## ZNF609 (Zinc finger protein 609) in Homo sapiens (entries 1 to 221 of 442)

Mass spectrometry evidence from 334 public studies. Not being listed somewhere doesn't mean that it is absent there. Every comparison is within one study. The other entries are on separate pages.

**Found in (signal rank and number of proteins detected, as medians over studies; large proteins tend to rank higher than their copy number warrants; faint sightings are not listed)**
* KBM-7 cells; rank 1100 of 7500 (1 study)
* D283 Med cells; rank 1500 of 9600 (1 study)
* A549 cells (Homo sapiens with Simian adenovirus Y25 with Severe acute respiratory syndrome coronavirus 2); rank 1300 of 6400 (1 study)
* NALM-6 cells; rank 1700 of 8100 (1 study)
* iPSC-derived midbrain progenitor cells; rank 1600 of 6700 (1 study)
* JJN-3 cells; rank 2000 of 8400 (1 study)
* embryoid bodies; rank 1900 of 7200 (1 study)
* iPSC-derived retinal pigment epithelium; rank 2000 of 7600 (1 study)
* iPSC-derived neural cells; rank 2200 of 8300 (1 study)
* mammary xenograft tumor (Homo sapiens with Mus musculus); rank 2200 of 8100 (1 study)
* iPSC-derived neuronal cells; rank 2300 of 7600 (1 study)
* skeletal muscle; rank 1900 of 5100 (1 study)
* HT-1080 cells; rank 2500 of 8500 (2 studies, 1900 to 3000)
* BT-20 cells; rank 2500 of 8100 (1 study)
* RC-K8 cells; rank 2600 of 7800 (1 study)
* TEX cells; rank 2500 of 6800 (1 study)
* DLD-1 cells; rank 2900 of 9300 (2 studies, 960 to 4800)
* PEO1 cells; rank 2400 of 6300 (1 study)
* OV231 cells; rank 2600 of 7200 (1 study)
* tumor; rank 2400 of 6200 (1 study)
* testis; rank 2300 of 5700 (1 study)
* A549-ACE2 cells; rank 2500 of 6300 (1 study)
* A549-ACE2 cells (Homo sapiens with Severe acute respiratory syndrome coronavirus 2); rank 2500 of 6300 (1 study)
* U937 cells; rank 2700 of 6800 (2 studies, 2100 to 3200)
* CD34+ hematopoietic stem/progenitor cells; rank 2700 of 7000 (1 study)
* HD-MB03 cells; rank 2200 of 4300 (2 studies, 2000 to 2400)
* embryonic stem cells; rank 3000 of 8100 (4 studies, 2300 to 4200)
* MAST109 cells; rank 3200 of 8700 (1 study)
* EBC-1 cells; rank 2900 of 7100 (1 study)
* NCI-H929 cells; rank 3200 of 8500 (1 study)
* Kasumi-1 cells; rank 2100 of 3600 (2 studies, 1900 to 2300)
* MCF7 and T47D cells; rank 3000 of 7400 (1 study)
* 1BR3-hTERT cells; rank 3000 of 7400 (1 study)
* frontal lobe; rank 1900 of 2900 (1 study)
* RKO cells; rank 3000 of 7300 (3 studies, 2000 to 4700)
* A549-hACE2 cells (Homo sapiens with Severe acute respiratory syndrome coronavirus 2); rank 2900 of 6700 (1 study)
* A549-hACE2 cells; rank 2900 of 6700 (1 study)
* fibroblasts (Homo sapiens with Murine respirovirus); rank 3100 of 7300 (1 study)
* Mast97 cells; rank 3400 of 8700 (1 study)
* MIA PaCa-2 cells; rank 3100 of 7000 (1 study)
* HLE-B3 cells; rank 2500 of 4600 (1 study)
* OVCAR-3 cells; rank 3500 of 8700 (2 studies, 1700 to 5300)
* KCNR cells; rank 3500 of 8700 (1 study)
* SUM159PT cells; rank 3100 of 6800 (2 studies, 2700 to 3500)
* MDA-MB-231 cells; rank 3700 of 9300 (5 studies, 1200 to 5800)
* neurons; rank 2900 of 5800 (1 study)
* MRC-5 cells; rank 3000 of 5900 (1 study)
* MRC-5 cells (Homo sapiens with Simian adenovirus Y25 with Severe acute respiratory syndrome coronavirus 2); rank 3000 of 5900 (1 study)
* TIG-3 cells; rank 3200 of 6700 (1 study)
* OV81.2 cells; rank 3300 of 7200 (1 study)
* double-positive cells; rank 3000 of 5800 (1 study)
* blastocyst; rank 3000 of 5800 (1 study)
* U2OS cells; rank 3500 of 7800 (6 studies, 2100 to 4500)
* cerebral organoids; rank 3400 of 7200 (4 studies, 2900 to 4700)
* A549 cells; rank 3400 of 7400 (15 studies, middle half 2600 to 4500)
* LS1034 cells; rank 3500 of 7900 (1 study)
* T2 cells; rank 2700 of 4700 (1 study)
* renal proximal tubular epithelial cells; rank 3500 of 7500 (1 study)
* K562 cells; rank 3400 of 7100 (13 studies, middle half 1900 to 3700)
* 22Rv1 cells; rank 3400 of 7300 (1 study)
* A375 cells; rank 3300 of 6800 (7 studies, 1200 to 4000)
* Calu-3 cells (Homo sapiens with Severe acute respiratory syndrome coronavirus 2); rank 3500 of 7400 (3 studies, 3300 to 5300)
* SW480 cells; rank 3600 of 7900 (3 studies, 2900 to 6200)
* lymphoma cell lines; rank 3900 of 9100 (1 study)
* urothelial cells; rank 3500 of 7500 (1 study)
* AML blasts; rank 3100 of 5800 (2 studies, 2600 to 3600)
* NB1 cells; rank 3700 of 8300 (2 studies, 2600 to 4900)
* renal proximal tubular epithelial cells (Homo sapiens with BK polyomavirus); rank 3600 of 7500 (1 study)
* Caco-2 cells (Homo sapiens with Severe acute respiratory syndrome coronavirus 2); rank 3500 of 7400 (1 study)
* VCaP cells; rank 3500 of 7100 (1 study)
* N/TERT-1 keratinocytes; rank 3400 of 6900 (1 study)
* NCI-H1568 cells; rank 3500 of 7200 (1 study)
* urothelial cells (Homo sapiens with BK polyomavirus); rank 3600 of 7500 (1 study)
* mesenchymal stem cells; rank 3500 of 6900 (2 studies, 2500 to 4400)
* ARPE-19 cells; rank 3400 of 6600 (2 studies, 2800 to 4000)
* ovarian clear cell carcinoma cells; rank 3300 of 6100 (1 study)
* HCT116 cells; rank 3700 of 7800 (9 studies, middle half 3700 to 4100)
* Ramos cells; rank 3500 of 6800 (1 study)
* A549 cells (Homo sapiens with Influenza A virus); rank 4000 of 8800 (2 studies, 2900 to 5100)
* SK-N-BE(2) cells; rank 3400 of 6600 (2 studies, 3300 to 3500)
* SNU-C5 cells (Homo sapiens with Escherichia coli); rank 4100 of 9100 (1 study)
* NBL-S cells; rank 2700 of 3900 (1 study)
* HT-29 cells; rank 4100 of 9100 (3 studies, 1600 to 4900)
* MOLT-4 cells; rank 3100 of 5000 (1 study)
* ERα-CALUX cells; rank 3000 of 4700 (1 study)
* T-ALL cells; rank 3700 of 7500 (1 study)
* HaCaT cells (Homo sapiens with Human alphaherpesvirus 1); rank 3300 of 5800 (1 study)
* SNU-C5 cells; rank 3900 of 8000 (1 study)
* SET-2 cells; rank 3400 of 5900 (1 study)
* LP-1 cells; rank 3900 of 8100 (1 study)
* SH-SY5Y cells; rank 3800 of 7500 (11 studies, middle half 3000 to 4100)
* MEL202 R625G-DEG cells; rank 3900 of 7900 (1 study)
* HFFF2 cells (Homo sapiens with Human betaherpesvirus 5); rank 3600 of 6800 (1 study)
* SW620 cells; rank 3800 of 7300 (2 studies, 3000 to 4600)
* HAP1 cells; rank 3700 of 7100 (10 studies, middle half 2800 to 4100)
* iPSC-derived microglia; rank 3600 of 6500 (1 study)
* HFFF-TERT fibroblasts (Homo sapiens with human cytomegalovirus); rank 3800 of 7300 (1 study)
* induced neurons; rank 3900 of 7800 (2 studies, 3200 to 4700)
* SEM cells; rank 4000 of 8100 (1 study)
* stem cell-derived cerebral organoids; rank 3300 of 5600 (1 study)
* 1321N1 cells; rank 4600 of 11000 (1 study)
* HFFF2 cells; rank 3700 of 6700 (1 study)
* fibroblasts; rank 3900 of 7500 (2 studies, 3100 to 4700)
* OVCAR-8 cells; rank 3700 of 6600 (1 study)
* iPSC-derived cardiomyocytes; rank 4700 of 11000 (1 study)
* cultured breast cell line; rank 3800 of 6900 (1 study)
* LS180 cells; rank 4700 of 11000 (1 study)
* THP-1 cells; rank 3900 of 7100 (1 study)
* 293T cells (Homo sapiens with Severe acute respiratory syndrome coronavirus 2); rank 4000 of 7600 (1 study)
* U1 cells (Homo sapiens with Human immunodeficiency virus 1); rank 3700 of 6400 (1 study)
* 293T cells; rank 4000 of 7600 (1 study)
* LM2 cells; rank 4000 of 7400 (1 study)
* 2-cell embryo; rank 3700 of 6100 (1 study)
* iPSC-derived neurons; rank 4200 of 8100 (3 studies, 4200 to 5800)
* OCI-Ly1 cells; rank 4200 of 7900 (1 study)
* telencephalic organoids; rank 3600 of 5900 (1 study)
* Calu-3 cells; rank 4100 of 7400 (2 studies, 3000 to 5200)
* LPS141 cells; rank 3900 of 6600 (1 study)
* cortical organoids; rank 3700 of 6100 (1 study)
* Caco-2 cells; rank 4000 of 7100 (2 studies, 3500 to 4500)
* TT cells; rank 4300 of 8100 (1 study)
* foreskin fibroblasts; rank 4100 of 7200 (1 study)
* Huh7 cells (Homo sapiens with Severe acute respiratory syndrome coronavirus 2); rank 4200 of 7600 (1 study)
* KYSE-270 cells; rank 4400 of 8300 (1 study)
* hESC-derived organoids; rank 4100 of 7200 (1 study)
* Jurkat cells; rank 4200 of 7600 (6 studies, 3300 to 5200)
* induced pluripotent stem cells; rank 4300 of 7900 (9 studies, middle half 3900 to 4600)
* Merkel cell carcinoma xenograft tumor (Homo sapiens with Mus musculus); rank 5000 of 11000 (1 study)
* HFFF-TERT fibroblasts (Homo sapiens with Human betaherpesvirus 5); rank 4300 of 7800 (1 study)
* neural progenitor cells; rank 4100 of 7300 (3 studies, 2700 to 4700)
* OPM-2 cells; rank 4400 of 8100 (1 study)
* BT-474 cells; rank 4400 of 8000 (2 studies, 3900 to 4900)
* MDA-MB-468 cells; rank 5100 of 11000 (1 study)
* SU.86.86 cells; rank 4400 of 7900 (1 study)
* germinal vesicle oocytes; rank 3800 of 6000 (1 study)
* A549 cells (Homo sapiens with Influenza B virus); rank 3600 of 5300 (1 study)
* MCF-7 cells; rank 4200 of 7400 (10 studies, middle half 3700 to 4400)
* fibroblasts (Homo sapiens with Human betaherpesvirus 5); rank 4100 of 6900 (1 study)
* MCF10A cells; rank 4500 of 8300 (2 studies, 3800 to 5200)
* T-REx-293 cells; rank 4700 of 8900 (1 study)
* PANC-1 cells; rank 4500 of 8200 (2 studies, 4400 to 4600)
* prostate cancer cells; rank 4900 of 9600 (1 study)
* EA.hy926 cells; rank 4500 of 7900 (2 studies, 4100 to 4800)
* SK-N-BE(2) cells (Homo sapiens with Human alphaherpesvirus 3); rank 3800 of 5600 (1 study)
* medulloblastoma tumor; rank 4600 of 8300 (1 study)
* trophectoderm-like cells; rank 4700 of 8600 (1 study)
* mobilized peripheral blood CD34+ cells; rank 4600 of 8300 (1 study)
* leukemic stem/progenitor cells; rank 4500 of 7800 (1 study)
* PSN1 cells; rank 4800 of 8900 (1 study)
* peripheral blood leukemia cells; rank 3900 of 5800 (1 study)
* K029A cells; rank 4200 of 6600 (1 study)
* medulloblastoma; rank 4600 of 7700 (2 studies)
* Flp-In T-REx 293 cells; rank 4800 of 8300 (1 study)
* HEL92.1.7 cells; rank 4000 of 5800 (1 study)
* MM.1S cells; rank 4600 of 7600 (2 studies, 4400 to 4800)
* MFM223 and MDA-MB-231 cells; rank 4400 of 6900 (1 study)
* DAOY cells; rank 4400 of 7000 (1 study)
* A431 cells; rank 4700 of 8000 (2 studies, 3900 to 5500)
* A2780 cells; rank 4600 of 7600 (2 studies, 4200 to 5000)
* HEK293 cells; rank 4500 of 7200 (15 studies, middle half 3900 to 5100)
* BE(2)-C cells; rank 4600 of 7400 (1 study)
* A-498 cells; rank 4600 of 7400 (1 study)
* Huh7 cells; rank 4700 of 7600 (5 studies, 3900 to 6100)
* HUVEC; rank 5000 of 8500 (3 studies, 4100 to 5300)
* choroid plexus organoids; rank 4300 of 6300 (1 study)
* MEG-01 cells; rank 4700 of 7400 (1 study)
* Huh7 cells (Homo sapiens with MERS coronavirus); rank 4600 of 6900 (1 study)
* H460 cells; rank 4500 of 6500 (1 study)
* SK-MEL-28 cells; rank 5800 of 11000 (1 study)
* HaCaT cells; rank 5200 of 8400 (3 studies, 3400 to 5500)
* gastric cancer cell lines; rank 4900 of 7500 (1 study)
* colon organoids; rank 4900 of 7500 (1 study)
* HMy2.C1R cells; rank 5000 of 7700 (1 study)
* metastatic pancreatic ductal adenocarcinoma tumor; rank 4800 of 7000 (1 study)
* osteosarcoma cells; rank 4900 of 7100 (1 study)
* kidney tubular epithelial cells; rank 5600 of 9200 (1 study)
* HEK293T cells; rank 5300 of 8100 (9 studies, middle half 3600 to 5800)
* head and neck squamous cell carcinoma tumor; rank 5600 of 9200 (1 study)
* HEK293 Flp-In cells; rank 5400 of 8400 (1 study)
* prostate cancer organoids; rank 4900 of 7100 (1 study)
* NCI-H2030 cells; rank 5300 of 7900 (1 study)
* SK-MEL-147 cells; rank 5300 of 8000 (1 study)
* lentoid bodies; rank 5600 of 8700 (1 study)
* melanoma cells; rank 5200 of 7400 (1 study)
* aortic endothelial cells; rank 5600 of 8600 (1 study)
* SK-MEL-2 cells; rank 5400 of 8000 (1 study)
* brain endothelial cells; rank 5600 of 8500 (1 study)
* CD4+ T cells; rank 5300 of 7700 (1 study)
* iPSC-derived macrophages; rank 6000 of 9100 (1 study)
* iPSC-derived dopaminergic neurons; rank 5900 of 8800 (1 study)
* HepG2 cells; rank 5700 of 8200 (3 studies, 3300 to 5800)
* lung endothelial cells; rank 5800 of 8500 (1 study)
* kidney endothelial cells; rank 5900 of 8500 (1 study)
* PC-3 cells; rank 6300 of 9000 (1 study)
* colorectal tumor; rank 6900 of 10000 (1 study)

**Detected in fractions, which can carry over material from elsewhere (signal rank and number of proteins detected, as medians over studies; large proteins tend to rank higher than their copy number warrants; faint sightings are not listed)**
* KBM-7 cells, chromatin; rank 840 of 3200 (1 study)

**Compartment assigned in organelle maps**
* nucleus; U2OS cells, NCI-H1568 cells, NCI-H1975 cells, NCI-H2009 cells, NCI-H727 cells, Flp-In 293 cells, HEK293 cells, iNeurons
* nucleosol; HCC827 cells, MCF7 cells, NCI-H322 cells

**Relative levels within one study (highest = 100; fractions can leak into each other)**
* haematopoietic and lymphoid cancer cell lines 100, autonomic ganglia cancer cell lines 99, esophagus cancer cell lines 76, upper aerodigestive tract cancer cell lines 75, down to thyroid cancer cells 35
* MCF7 cells 100, HCC1419 cells 71, MDA-MB-157 cells 64, T47D cells 62, down to HCC38 cells 51
* MDA-MB-453 cells 100, HCC1599 cells 88, SUM185PE cells 52, HCC1937 cells 44, down to MDA-MB-231 cells 38
* embryoid bodies 100, induced pluripotent stem cells 84, foreskin fibroblasts 38
* ALL-PO cells 100, COG-LL-332h cells 75, MHH-CALL-2 cells 72, CCRF-HSB-2 cells 60, down to BE-13 cells 30
* TT cells 100, KYSE-270 cells 90, SU.86.86 cells 86, COR-L24 cells 34
* SK-N-AS cells 100, CAL-33 cells 65, Jurkat cells 59, HEK293T cells 45
* U2OS cells 100, HCT116 cells 67, RPE1 cells 56, HEK293T cells 45
* K562 cells 100, LPS141 cells 58, MCF7 cells 56, NCI-H2030 cells 46, down to Jurkat cells 32
* fractions of neural stem cells: nucleus 100, whole 38, cytosol 34
* K562 cells 100, MOLM-16 cells 71, NOMO-1 cells 21

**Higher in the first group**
* NS1 G184R vs NS1 G184 virus (dsRNA-binding mutant, F103/M106 background) [human A549 cells]: quantified only in dsRBD mutant FM G184R (n=6)
* MDM2 knockout vs non-targeting control, both infected with SARS-CoV-2 [human A549 lung adenocarcinoma cells expressing ACE2 and H2B-mRFP, infected with SARS-CoV-2]: 2.4x (n=4)
* EBV infection (2 days) vs uninfected [primary B cells isolated from human peripheral blood and cultured]: 1.5x (n=3)
* EBV infection (4 days) vs uninfected [primary B cells isolated from human peripheral blood and cultured]: 1.9x (n=3)
* EBV infection (7 days) vs uninfected [primary B cells isolated from human peripheral blood and cultured]: 2.3x (n=3)
* EBV infection (14 days) vs uninfected [primary B cells isolated from human peripheral blood and cultured]: 2.6x (n=3)
* EBV infection (28 days) vs uninfected [primary B cells isolated from human peripheral blood and cultured]: 2.7x (n=3)
* TNFa-mix vs untreated [human Caco-2 cells]: 1.9x (n=6)
* MG132 (from 2 h after infection) vs no MG132, in vaccinia virus infection at 12 h [human HFFF-TERT fibroblasts]: 1.3x (n=3)
* FAM134C-GFP rescue vs double knockout without rescue [human H9 embryonic stem cell-derived induced neurons at day 12 of differentiation]: 1.3x (n=3)
* iPSC 201B7 vs parental dermal fibroblasts [human induced pluripotent stem cells 201B7 vs human dermal fibroblasts HDF1388 in culture]: 3x (n=3)
* day 14 of neuronal differentiation vs undifferentiated iPSCs [human KOLF2.1J iPSCs differentiated into neurons in culture]: 1.8x (n=5)